== Polar metabolites (HILIC negative mode) in surface particulate matter at an offshore station in the eastern tropical North Pacific, 10 m ==

Particles from 10 m at an offshore station above the eastern tropical North Pacific oxygen deficient zone were captured on 0.2 µm filters and extracted for polar metabolites. The surface layer is oxygenated and holds phytoplankton and heterotrophic bacteria. Anionic compounds such as organic acids, sulfonates and sugar phosphates were measured by targeted hydrophilic-interaction LC-MS in negative ion mode.

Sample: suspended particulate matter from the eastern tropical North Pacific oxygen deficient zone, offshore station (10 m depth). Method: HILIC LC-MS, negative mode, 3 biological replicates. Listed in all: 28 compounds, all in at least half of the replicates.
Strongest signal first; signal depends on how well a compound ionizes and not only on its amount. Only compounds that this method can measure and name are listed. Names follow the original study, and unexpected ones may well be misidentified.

Isethionic acid
Pyroglutamic acid
2,3-Dihydroxypropane-1-sulfonate
Sucrose
Taurine
Malic acid
Thymine
Succinic acid
Inosine
Sulfanilic acid
AMP
Oxalic acid
Salicylic acid
Glycerol 3-phosphate
Trehalose
Uridine
2-Oxoglutaric acid
Thymidine | seen in 2 of 3
Gluconic acid
Sulfolactic acid
UDP-glucosamine
Cysteic acid
N-Acetyltaurine
Orotic acid
Glucose 6-phosphate
Ethanesulfonic acid
Glucose 1-phosphate | seen in 2 of 3
Fructose 6-phosphate | seen in 2 of 3

Isethionic acid dominates the signal, followed by pyroglutamic acid, with the sulfonates 2,3-dihydroxypropane-1-sulfonate and taurine also prominent. Isethionate and 2,3-dihydroxypropane-1-sulfonate are made by phytoplankton such as diatoms and are consumed by marine bacteria such as roseobacters. Pyroglutamic acid can partly form from glutamine or glutamate during analysis.